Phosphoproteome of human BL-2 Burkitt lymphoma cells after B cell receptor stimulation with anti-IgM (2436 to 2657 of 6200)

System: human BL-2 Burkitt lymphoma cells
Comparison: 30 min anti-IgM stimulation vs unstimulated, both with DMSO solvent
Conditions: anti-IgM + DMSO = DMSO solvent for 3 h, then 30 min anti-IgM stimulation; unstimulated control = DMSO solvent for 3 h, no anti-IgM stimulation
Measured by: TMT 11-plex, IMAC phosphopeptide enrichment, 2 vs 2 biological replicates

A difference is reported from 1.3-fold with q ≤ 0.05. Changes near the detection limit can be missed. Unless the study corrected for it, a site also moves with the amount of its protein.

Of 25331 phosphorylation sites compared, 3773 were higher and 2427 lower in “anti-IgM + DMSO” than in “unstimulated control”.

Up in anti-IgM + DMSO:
TBC1D10B S158 (TBC1 domain family member 10B) [Q4KMP7]; 2.1-fold, 2/2 agree
BLNK S124 (B-cell linker protein) [Q8WV28]; 2.1-fold, 2/2 agree
LAX1 S108 (Lymphocyte transmembrane adapter 1) [Q8IWV1]; 2.1-fold, 2/2 agree
ANKRD11 S944 (Ankyrin repeat domain-containing protein 11) [Q6UB99]; 2-fold, 2/2 agree
TPR S2155 (Nucleoprotein TPR) [P12270]; 2-fold, 2/2 agree
DDX17 S599 (Probable ATP-dependent RNA helicase DDX17) [Q92841]; 2-fold, 2/2 agree
LARP4B S664 (La-related protein 4B) [Q92615]; 2-fold, 2/2 agree
RASA4 S170 (Ras GTPase-activating protein 4) [O43374]; 2-fold, 2/2 agree
PFKFB3 S467 (6-phosphofructo-2-kinase/fructose-2,6-bisphosphatase 3) [Q16875]; 2-fold, 2/2 agree
CALU Y275 (Calumenin) [O43852]; 2-fold, 2/2 agree
TTC14 S632 (Tetratricopeptide repeat protein 14) [Q96N46]; 2-fold, 2/2 agree
PRKDC S2695 (DNA-dependent protein kinase catalytic subunit) [P78527]; 2-fold, 2/2 agree
SIPA1L3 S1233 (Signal-induced proliferation-associated 1-like protein 3) [O60292]; 2-fold, 2/2 agree
SENP1 S157 (Sentrin-specific protease 1) [Q9P0U3]; 2-fold, 2/2 agree
PAG1 S239 (Phosphoprotein associated with glycosphingolipid-enriched microdomains 1) [Q9NWQ8]; 2-fold, 2/2 agree
MORC3 S560 (MORC family CW-type zinc finger protein 3) [Q14149]; 2-fold, 2/2 agree
ZNF598 Y306 (E3 ubiquitin-protein ligase ZNF598) [Q86UK7]; 2-fold, 2/2 agree
EPB41L4B S401 (Band 4.1-like protein 4B) [Q9H329]; 2-fold, 2/2 agree
PIK3C2A S1281 (Phosphatidylinositol 4-phosphate 3-kinase C2 domain-containing subunit alpha) [O00443]; 2-fold, 2/2 agree
ATAD5 S1552 (ATPase family AAA domain-containing protein 5) [Q96QE3]; 2-fold, 2/2 agree
INTS3 S1042 (Integrator complex subunit 3) [Q68E01]; 2-fold, 2/2 agree
AKAP13 T953 (A-kinase anchor protein 13) [Q12802]; 2-fold, 2/2 agree
ZNF507 S404 (Zinc finger protein 507) [Q8TCN5]; 2-fold, 2/2 agree
MATR3 S188 (Matrin-3) [P43243]; 2-fold, 2/2 agree
ELAC2 S736 (Zinc phosphodiesterase ELAC protein 2) [Q9BQ52]; 2-fold, 2/2 agree
FAM114A2 S146 (Protein FAM114A2) [Q9NRY5]; 2-fold, 2/2 agree
LIMD2 Y102 (LIM domain-containing protein 2) [Q9BT23]; 2-fold, 2/2 agree
LARP4B S568 (La-related protein 4B) [Q92615]; 2-fold, 2/2 agree
SORBS2 T1091 (Sorbin and SH3 domain-containing protein 2) [O94875]; 2-fold, 2/2 agree
PLK4 S421 (Serine/threonine-protein kinase PLK4) [O00444]; 2-fold, 2/2 agree
IRF2BPL S334 (Probable E3 ubiquitin-protein ligase IRF2BPL) [Q9H1B7]; 2-fold, 2/2 agree
SIPA1L2 S1650 and/or S1652 (Signal-induced proliferation-associated 1-like protein 2) [Q9P2F8]; 2-fold, 2/2 agree
LRRFIP1 S300 (Leucine-rich repeat flightless-interacting protein 1) [Q32MZ4]; 2-fold, 2/2 agree
ADAM17 S770 (Disintegrin and metalloproteinase domain-containing protein 17) [P78536]; 2-fold, 2/2 agree
SETX S642 (Probable helicase senataxin) [Q7Z333]; 2-fold, 2/2 agree
WDR36 S730 (WD repeat-containing protein 36) [Q8NI36]; 2-fold, 2/2 agree
PTPRJ S1011 (Receptor-type tyrosine-protein phosphatase eta) [Q12913]; 2-fold, 2/2 agree
LCK S121 (Tyrosine-protein kinase Lck) [P06239]; 2-fold, 2/2 agree
CKAP5 S1149 (Cytoskeleton-associated protein 5) [Q14008]; 2-fold, 2/2 agree
BRD1 T885 (Bromodomain-containing protein 1) [O95696]; 2-fold, 2/2 agree
EVL S283 (Ena/VASP-like protein) [Q9UI08]; 2-fold, 2/2 agree
KCTD5 S41 (BTB/POZ domain-containing protein KCTD5) [Q9NXV2]; 2-fold, 2/2 agree
STXBP3 T322 (Syntaxin-binding protein 3) [O00186]; 2-fold, 2/2 agree
TBC1D5 S791 (TBC1 domain family member 5) [Q92609]; 2-fold, 2/2 agree
WASHC2A S560 (WASH complex subunit 2A) [Q641Q2]; 2-fold, 2/2 agree
MRPL10 Y53 (Large ribosomal subunit protein uL10m) [Q7Z7H8]; 2-fold, 2/2 agree
MKNK2 S220 (MAP kinase-interacting serine/threonine-protein kinase 2) [Q9HBH9]; 2-fold, 2/2 agree
RBM6 S17 (RNA-binding protein 6) [P78332]; 2-fold, 2/2 agree
MDP1 S168 (Magnesium-dependent phosphatase 1) [Q86V88]; 2-fold, 2/2 agree
ERBIN S562 (Erbin) [Q96RT1]; 2-fold, 2/2 agree
HPS5 S548 (BLOC-2 complex member HPS5) [Q9UPZ3]; 2-fold, 2/2 agree
ATP11C S234 (Phospholipid-transporting ATPase IG) [Q8NB49]; 2-fold, 2/2 agree
RABGAP1L S292 (Rab GTPase-activating protein 1-like) [Q5R372]; 2-fold, 2/2 agree
NCOA6 S1481 (Nuclear receptor coactivator 6) [Q14686]; 2-fold, 2/2 agree
ARHGAP24 S385 (Rho GTPase-activating protein 24) [Q8N264]; 2-fold, 2/2 agree
IQSEC1 S160 (IQ motif and SEC7 domain-containing protein 1) [Q6DN90]; 2-fold, 2/2 agree
ANKS1A Y834 (Ankyrin repeat and SAM domain-containing protein 1A) [Q92625]; 2-fold, 2/2 agree
EVL S285 (Ena/VASP-like protein) [Q9UI08]; 2-fold, 2/2 agree
KAT7 S50 (Histone acetyltransferase KAT7) [O95251]; 2-fold, 2/2 agree
INTS3 S1036 (Integrator complex subunit 3) [Q68E01]; 2-fold, 2/2 agree
NDUFB7 S73 (NADH dehydrogenase [ubiquinone] 1 beta subcomplex subunit 7) [P17568]; 2-fold, 2/2 agree
GAB1 S683 (GRB2-associated-binding protein 1) [Q13480]; 2-fold, 2/2 agree
ANKRD34A S400 (Ankyrin repeat domain-containing protein 34A) [Q69YU3]; 2-fold, 2/2 agree
COIL S240 (Coilin) [P38432]; 2-fold, 2/2 agree
RIPK2 S174 (Receptor-interacting serine/threonine-protein kinase 2) [O43353]; 2-fold, 2/2 agree
BRCC3 Y54 (Lys-63-specific deubiquitinase BRCC36) [P46736]; 2-fold, 2/2 agree
OXR1 S202 (Oxidation resistance protein 1) [Q8N573]; 2-fold, 2/2 agree
CIC S1609 (Protein capicua homolog) [Q96RK0]; 2-fold, 2/2 agree
TOMM22 S15 (Mitochondrial import receptor subunit TOM22 homolog) [Q9NS69]; 2-fold, 2/2 agree
TNKS1BP1 S1297 (182 kDa tankyrase-1-binding protein) [Q9C0C2]; 2-fold, 2/2 agree
FAM193B S785 (Protein FAM193B) [Q96PV7]; 2-fold, 2/2 agree
TLN1 S446 (Talin-1) [Q9Y490]; 2-fold, 2/2 agree
RTN4 S181 (Reticulon-4) [Q9NQC3]; 2-fold, 2/2 agree
BEND3 S379 (BEN domain-containing protein 3) [Q5T5X7]; 2-fold, 2/2 agree
NHSL2 S1034 (NHS-like protein 2) [Q5HYW2]; 2-fold, 2/2 agree
TPD52L2 S161 (Tumor protein D54) [O43399]; 2-fold, 2/2 agree
WIZ S1006 (Protein Wiz) [O95785]; 2-fold, 2/2 agree
AKAP13 S2709 (A-kinase anchor protein 13) [Q12802]; 2-fold, 2/2 agree
NUP153 T515 (Nuclear pore complex protein Nup153) [P49790]; 2-fold, 2/2 agree
UBXN6 S315 (UBX domain-containing protein 6) [Q9BZV1]; 2-fold, 2/2 agree
AKAP13 S2567 (A-kinase anchor protein 13) [Q12802]; 2-fold, 2/2 agree
DDX39A Y13 (ATP-dependent RNA helicase DDX39A) [O00148]; 2-fold, 2/2 agree
NCK1 S85 (SH2/SH3 adapter protein NCK1) [P16333]; 2-fold, 2/2 agree
PLCG2 Y753 (1-phosphatidylinositol 4,5-bisphosphate phosphodiesterase gamma-2) [P16885]; 2-fold, 2/2 agree
HDAC7 S405 (Histone deacetylase 7) [Q8WUI4]; 2-fold, 2/2 agree
TMX1 S274 (Thioredoxin-related transmembrane protein 1) [Q9H3N1]; 2-fold, 2/2 agree
TOR4A S63 (Torsin-4A) [Q9NXH8]; 2-fold, 2/2 agree
ARID5A S12 and/or S23 (AT-rich interactive domain-containing protein 5A) [Q03989]; 2-fold, 2/2 agree
RALGPS2 S37 (Ras-specific guanine nucleotide-releasing factor RalGPS2) [Q86X27]; 2-fold, 2/2 agree
CCDC88C S2003 (Protein Daple) [Q9P219]; 2-fold, 2/2 agree
ZMYM3 S464 (Zinc finger MYM-type protein 3) [Q14202]; 2-fold, 2/2 agree
POLR2M S50 (DNA-directed RNA polymerase II subunit GRINL1A, isoforms 4/5) [Q6EEV4-2]; 2-fold, 2/2 agree
KIF22 S562 (Kinesin-like protein KIF22) [Q14807]; 2-fold, 2/2 agree
FIP1L1 T221 (Pre-mRNA 3'-end-processing factor FIP1) [Q6UN15]; 2-fold, 2/2 agree
ATAD5 S566 (ATPase family AAA domain-containing protein 5) [Q96QE3]; 2-fold, 2/2 agree
HECTD1 S1387 (E3 ubiquitin-protein ligase HECTD1) [Q9ULT8]; 2-fold, 2/2 agree
MTA1 S639 (Metastasis-associated protein MTA1) [Q13330]; 2-fold, 2/2 agree
STXBP4 S10 (Syntaxin-binding protein 4) [Q6ZWJ1]; 2-fold, 2/2 agree
ASNSD1 S608 (Asparagine synthetase domain-containing protein 1) [Q9NWL6]; 2-fold, 2/2 agree
SMAP2 S225 (Stromal membrane-associated protein 2) [Q8WU79]; 2-fold, 2/2 agree
ANKHD1 S64 (Ankyrin repeat and KH domain-containing protein 1) [Q8IWZ3]; 2-fold, 2/2 agree
EPG5 T134 (Ectopic P granules protein 5 homolog) [Q9HCE0]; 2-fold, 2/2 agree
PACS2 S349 (Phosphofurin acidic cluster sorting protein 2) [Q86VP3]; 2-fold, 2/2 agree
FUBP1 Y58 (Far upstream element-binding protein 1) [Q96AE4]; 2-fold, 2/2 agree
IQSEC1 S109 (IQ motif and SEC7 domain-containing protein 1) [Q6DN90]; 2-fold, 2/2 agree
RPAP3 S87 (RNA polymerase II-associated protein 3) [Q9H6T3]; 2-fold, 2/2 agree
SH3KBP1 S445 (SH3 domain-containing kinase-binding protein 1) [Q96B97]; 2-fold, 2/2 agree
ZAP70 Y292 (Tyrosine-protein kinase ZAP-70) [P43403]; 2-fold, 2/2 agree
WNK1 S2037 (Serine/threonine-protein kinase WNK1) [Q9H4A3]; 2-fold, 2/2 agree
CEP350 S1675 (Centrosome-associated protein 350) [Q5VT06]; 2-fold, 2/2 agree
STXBP3 S323 (Syntaxin-binding protein 3) [O00186]; 2-fold, 2/2 agree

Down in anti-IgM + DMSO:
PRAG1 S696 (Inactive tyrosine-protein kinase PRAG1) [Q86YV5]; 1.7-fold, 2/2 agree
NR2C2 S55 (Nuclear receptor subfamily 2 group C member 2) [P49116]; 1.7-fold, 2/2 agree
FKBP15 S1131 (FK506-binding protein 15) [Q5T1M5]; 1.7-fold, 2/2 agree
ZCCHC8 T485 (Zinc finger CCHC domain-containing protein 8) [Q6NZY4]; 1.7-fold, 2/2 agree
ZNF2 S119 (Zinc finger protein 2) [Q9BSG1]; 1.7-fold, 2/2 agree
PDS5A T1208 (Sister chromatid cohesion protein PDS5 homolog A) [Q29RF7]; 1.7-fold, 2/2 agree
BLTP3B S989 (Bridge-like lipid transfer protein family member 3B) [A0JNW5]; 1.7-fold, 2/2 agree
DEF6 S580 (Differentially expressed in FDCP 6 homolog) [Q9H4E7]; 1.7-fold, 2/2 agree
SRRM2 S1152 (Serine/arginine repetitive matrix protein 2) [Q9UQ35]; 1.7-fold, 2/2 agree
AHCTF1 T1764 (Protein ELYS) [Q8WYP5]; 1.7-fold, 2/2 agree
CEP192 S76 (Centrosomal protein of 192 kDa) [Q8TEP8]; 1.7-fold, 2/2 agree
UTP14A S52 (U3 small nucleolar RNA-associated protein 14 homolog A) [Q9BVJ6]; 1.7-fold, 2/2 agree
ANKHD1 T1538 (Ankyrin repeat and KH domain-containing protein 1) [Q8IWZ3]; 1.7-fold, 2/2 agree
JAZF1 T99 (Juxtaposed with another zinc finger protein 1) [Q86VZ6]; 1.7-fold, 2/2 agree
AHCTF1 T1808 (Protein ELYS) [Q8WYP5]; 1.7-fold, 2/2 agree
TP53BP1 S1678 (TP53-binding protein 1) [Q12888]; 1.7-fold, 2/2 agree
FAM234A S21 (Protein FAM234A) [Q9H0X4]; 1.7-fold, 2/2 agree
LARP4B S451 (La-related protein 4B) [Q92615]; 1.7-fold, 2/2 agree
TTF1 T12 (Transcription termination factor 1) [Q15361]; 1.7-fold, 2/2 agree
TBC1D13 S184 (TBC1 domain family member 13) [Q9NVG8]; 1.7-fold, 2/2 agree
PITHD1 T204 (PITH domain-containing protein 1) [Q9GZP4]; 1.7-fold, 2/2 agree
EP400 T2813 (E1A-binding protein p400) [Q96L91]; 1.7-fold, 2/2 agree
EMD S87 (Emerin) [P50402]; 1.7-fold, 2/2 agree
DOCK2 S1784 (Dedicator of cytokinesis protein 2) [Q92608]; 1.7-fold, 2/2 agree
MED1 S682 (Mediator of RNA polymerase II transcription subunit 1) [Q15648]; 1.7-fold, 2/2 agree
JAG2 S1208 (Protein jagged-2) [Q9Y219]; 1.7-fold, 2/2 agree
ABL2 S1054 (Tyrosine-protein kinase ABL2) [P42684]; 1.7-fold, 2/2 agree
PHF2 S705 (Lysine-specific demethylase PHF2) [O75151]; 1.7-fold, 2/2 agree
MAP7D1 S273 (MAP7 domain-containing protein 1) [Q3KQU3]; 1.7-fold, 2/2 agree
SCAF1 S548 (Splicing factor, arginine/serine-rich 19) [Q9H7N4]; 1.7-fold, 2/2 agree
MAP2K3 T39 (Dual specificity mitogen-activated protein kinase kinase 3) [P46734]; 1.7-fold, 2/2 agree
PPP2R5E S33 (Serine/threonine-protein phosphatase 2A 56 kDa regulatory subunit epsilon isoform) [Q16537]; 1.7-fold, 2/2 agree
CCDC28B S115 (Coiled-coil domain-containing protein 28B) [Q9BUN5]; 1.7-fold, 2/2 agree
MTOR S1261 (Serine/threonine-protein kinase mTOR) [P42345]; 1.7-fold, 2/2 agree
ZNF507 S603 (Zinc finger protein 507) [Q8TCN5]; 1.7-fold, 2/2 agree
RBL1 T385 (Retinoblastoma-like protein 1) [P28749]; 1.7-fold, 2/2 agree
OSBPL11 T27 (Oxysterol-binding protein-related protein 11) [Q9BXB4]; 1.7-fold, 2/2 agree
RANBP2 S1456 (E3 SUMO-protein ligase RanBP2) [P49792]; 1.7-fold, 2/2 agree
GATAD2A S546 (Transcriptional repressor p66-alpha) [Q86YP4]; 1.6-fold, 2/2 agree
PCF11 T785 (Pre-mRNA cleavage complex 2 protein Pcf11) [O94913]; 1.6-fold, 2/2 agree
RAI1 S1338 (Retinoic acid-induced protein 1) [Q7Z5J4]; 1.6-fold, 2/2 agree
HCFC1 S1222 (Host cell factor 1) [P51610]; 1.6-fold, 2/2 agree
PRC1 T481 (Protein regulator of cytokinesis 1) [O43663]; 1.6-fold, 2/2 agree
ZFC3H1 S949 (Zinc finger C3H1 domain-containing protein) [O60293]; 1.6-fold, 2/2 agree
UTP11 S241 (Probable U3 small nucleolar RNA-associated protein 11) [Q9Y3A2]; 1.6-fold, 2/2 agree
ABCC1 S921 (Multidrug resistance-associated protein 1) [P33527]; 1.6-fold, 2/2 agree
KNOP1 S234 (Lysine-rich nucleolar protein 1) [Q1ED39]; 1.6-fold, 2/2 agree
PPP1CB Y306 (Serine/threonine-protein phosphatase PP1-beta catalytic subunit) [P62140]; 1.6-fold, 2/2 agree
C15orf39 S208 (Uncharacterized protein C15orf39) [Q6ZRI6]; 1.6-fold, 2/2 agree
CHD1 S89 (Chromodomain-helicase-DNA-binding protein 1) [O14646]; 1.6-fold, 2/2 agree
DPYSL2 S522 (Dihydropyrimidinase-related protein 2) [Q16555]; 1.6-fold, 2/2 agree
CD2AP S514 (CD2-associated protein) [Q9Y5K6]; 1.6-fold, 2/2 agree
AMPD2 S114 (AMP deaminase 2) [Q01433]; 1.6-fold, 2/2 agree
CLASP1 S1223 (CLIP-associating protein 1) [Q7Z460]; 1.6-fold, 2/2 agree
NSMCE2 S116 (E3 SUMO-protein ligase NSE2) [Q96MF7]; 1.6-fold, 2/2 agree
TAF9 T159 (Transcription initiation factor TFIID subunit 9) [Q16594]; 1.6-fold, 2/2 agree
XRCC2 T12 (DNA repair protein XRCC2) [O43543]; 1.6-fold, 2/2 agree
CHD8 S2519 (Chromodomain-helicase-DNA-binding protein 8) [Q9HCK8]; 1.6-fold, 2/2 agree
BUB1 S411 (Mitotic checkpoint serine/threonine-protein kinase BUB1) [O43683]; 1.6-fold, 2/2 agree
BCL9 S62 (B-cell CLL/lymphoma 9 protein) [O00512]; 1.6-fold, 2/2 agree
DENND4A S731 (C-myc promoter-binding protein) [Q7Z401]; 1.6-fold, 2/2 agree
PANK1 S215 (Pantothenate kinase 1) [Q8TE04]; 1.6-fold, 2/2 agree
FZR1 S120 (Fizzy-related protein homolog) [Q9UM11]; 1.6-fold, 2/2 agree
ZNF609 S1285 (Zinc finger protein 609) [O15014]; 1.6-fold, 2/2 agree
CORO1A T424 (Coronin-1A) [P31146]; 1.6-fold, 2/2 agree
ZNF775 S531 (Zinc finger protein 775) [Q96BV0]; 1.6-fold, 2/2 agree
IFI16 T435 (Gamma-interferon-inducible protein 16) [Q16666]; 1.6-fold, 2/2 agree
MAZ S302 (Myc-associated zinc finger protein) [P56270]; 1.6-fold, 2/2 agree
TSEN54 S249 (tRNA-splicing endonuclease subunit Sen54) [Q7Z6J9]; 1.6-fold, 2/2 agree
ZNF644 S1189 (Zinc finger protein 644) [Q9H582]; 1.6-fold, 2/2 agree
CDCA7L T129 (Cell division cycle-associated 7-like protein) [Q96GN5]; 1.6-fold, 2/2 agree
LIMA1 S369 (LIM domain and actin-binding protein 1) [Q9UHB6]; 1.6-fold, 2/2 agree
EIF4B S207 (Eukaryotic translation initiation factor 4B) [P23588]; 1.6-fold, 2/2 agree
ZKSCAN8 S193 (Zinc finger protein with KRAB and SCAN domains 8) [Q15776]; 1.6-fold, 2/2 agree
TICRR S599 (Treslin) [Q7Z2Z1]; 1.6-fold, 2/2 agree
RCC2 S51 (Protein RCC2) [Q9P258]; 1.6-fold, 2/2 agree
THOC2 T1443 (THO complex subunit 2) [Q8NI27]; 1.6-fold, 2/2 agree
PRPF38B S5 (Pre-mRNA-splicing factor 38B) [Q5VTL8]; 1.6-fold, 2/2 agree
CENPC S89 (Centromere protein C) [Q03188]; 1.6-fold, 2/2 agree
KAZN S352 (Kazrin) [Q674X7]; 1.6-fold, 2/2 agree
WAS S221 (Actin nucleation-promoting factor WAS) [P42768]; 1.6-fold, 2/2 agree
POM121 S416 (Nuclear envelope pore membrane protein POM 121) [Q96HA1]; 1.6-fold, 2/2 agree
CENPC S538 (Centromere protein C) [Q03188]; 1.6-fold, 2/2 agree
TP63 S452 (Tumor protein 63) [Q9H3D4]; 1.6-fold, 2/2 agree
CDK12 S249 (Cyclin-dependent kinase 12) [Q9NYV4]; 1.6-fold, 2/2 agree
WEE1 S139 (Wee1-like protein kinase) [P30291]; 1.6-fold, 2/2 agree
POLDIP3 S368 (Polymerase delta-interacting protein 3) [Q9BY77]; 1.6-fold, 2/2 agree
ETS1 S285 (Protein C-ets-1) [P14921]; 1.6-fold, 2/2 agree
RABEP1 S410 (Rab GTPase-binding effector protein 1) [Q15276]; 1.6-fold, 2/2 agree
KIF2A S137 (Kinesin-like protein KIF2A) [O00139]; 1.6-fold, 2/2 agree
BRPF1 T145 (Peregrin) [P55201]; 1.6-fold, 2/2 agree
MAP7D1 S254 (MAP7 domain-containing protein 1) [Q3KQU3]; 1.6-fold, 2/2 agree
PTPN22 S550 (Tyrosine-protein phosphatase non-receptor type 22) [Q9Y2R2]; 1.6-fold, 2/2 agree
UBTF S557 (Nucleolar transcription factor 1) [P17480]; 1.6-fold, 2/2 agree
LASP1 T68 (LIM and SH3 domain protein 1) [Q14847]; 1.6-fold, 2/2 agree
DCAF1 T706 (DDB1- and CUL4-associated factor 1) [Q9Y4B6]; 1.6-fold, 2/2 agree
RPRD2 T723 (Regulation of nuclear pre-mRNA domain-containing protein 2) [Q5VT52]; 1.6-fold, 2/2 agree
SENP1 S163 (Sentrin-specific protease 1) [Q9P0U3]; 1.6-fold, 2/2 agree
SCAF11 T317 (Protein SCAF11) [Q99590]; 1.6-fold, 2/2 agree
TUT7 T64 (Terminal uridylyltransferase 7) [Q5VYS8]; 1.6-fold, 2/2 agree
CFL2 S3 (Cofilin-2) [Q9Y281]; 1.6-fold, 2/2 agree
RNPS1 S4 (RNA-binding protein with serine-rich domain 1) [Q15287]; 1.6-fold, 2/2 agree
CINP S69 (Cyclin-dependent kinase 2-interacting protein) [Q9BW66]; 1.6-fold, 2/2 agree
GTF3C2 S167 (General transcription factor 3C polypeptide 2) [Q8WUA4]; 1.6-fold, 2/2 agree
SH2D3C S343 (SH2 domain-containing protein 3C) [Q8N5H7]; 1.6-fold, 2/2 agree
NIPBL T713 (Nipped-B-like protein) [Q6KC79]; 1.6-fold, 2/2 agree
TLE3 T334 (Transducin-like enhancer protein 3) [Q04726]; 1.6-fold, 2/2 agree
MTDH T477 (Protein LYRIC) [Q86UE4]; 1.6-fold, 2/2 agree
DENND4C S1252 (DENN domain-containing protein 4C) [Q5VZ89]; 1.6-fold, 2/2 agree
PPRC1 S1076 (Peroxisome proliferator-activated receptor gamma coactivator-related protein 1) [Q5VV67]; 1.6-fold, 2/2 agree
DIDO1 S523 (Death-inducer obliterator 1) [Q9BTC0]; 1.6-fold, 2/2 agree